**RSC1A1 (Regulatory solute carrier protein family 1 member 1), Homo sapiens [Q92681]**

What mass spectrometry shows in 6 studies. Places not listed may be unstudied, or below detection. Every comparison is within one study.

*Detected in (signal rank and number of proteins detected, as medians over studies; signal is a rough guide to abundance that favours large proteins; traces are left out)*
* skeletal muscle	rank 2100 of 5100 (1 study)

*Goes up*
* follistatin vs untreated — human embryonic stem cell-derived skeletal muscle myotubes (GENEA016 line) differentiated in culture — 1.7-fold (n=3)
* day 60 vs day 5 of maturation, wild type — human iPSC-derived cardiomyocytes — 7.5-fold (n=3)
* differentiation day 2 (48 h) vs proliferating myoblasts (day -1) — immortalized human KM155C25 skeletal muscle satellite cells — 1.6-fold (n=3)
* differentiation day 3 (72 h) vs proliferating myoblasts (day -1) — immortalized human KM155C25 skeletal muscle satellite cells — 2.2-fold (n=3)
* differentiation day 4 (96 h) vs proliferating myoblasts (day -1) — immortalized human KM155C25 skeletal muscle satellite cells — 2.8-fold (n=3)
* IGF1 supplementation vs none, day 3 of differentiation — primary human myotubes differentiated in culture from skeletal muscle myoblasts in serum-free medium — 3.2-fold (n=4)
* IGF1 supplementation vs none, day 5 of differentiation — primary human myotubes differentiated in culture from skeletal muscle myoblasts in serum-free medium — 1.8-fold (n=4)
* IGF1 supplementation vs none, day 7 of differentiation — primary human myotubes differentiated in culture from skeletal muscle myoblasts in serum-free medium — 2-fold (n=4)
* IGF1 supplementation vs none, day 8 of differentiation — primary human myotubes differentiated in culture from skeletal muscle myoblasts in serum-free medium — 1.8-fold (n=4); this study has 3 more such comparisons
* rosiglitazone vs DMSO (4 days) — in vitro differentiated human SGBS adipocytes — 2.3-fold (n=4)
* 10 µM TBBPS vs DMSO (4 days) — in vitro differentiated human SGBS adipocytes — 2.1-fold (n=4)
* rosiglitazone vs DMSO (8 days) — in vitro differentiated human SGBS adipocytes — 2.7-fold (n=3)
* 10 µM TBBPS vs DMSO (8 days) — in vitro differentiated human SGBS adipocytes — 2-fold (n=4)
* 10 µM TCBPS vs DMSO (8 days) — in vitro differentiated human SGBS adipocytes — 1.8-fold (n=4)

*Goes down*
* day 60 vs day 5 of maturation, cTnC D65A mutant — human iPSC-derived cardiomyocytes — quantified only in D65A day 5 (n=3)
* 10 µM TBBPA vs DMSO (8 days) — in vitro differentiated human SGBS adipocytes — 3.1-fold (n=4)
* 10 µM TCBPA vs DMSO (8 days) — in vitro differentiated human SGBS adipocytes — 1.9-fold (n=4)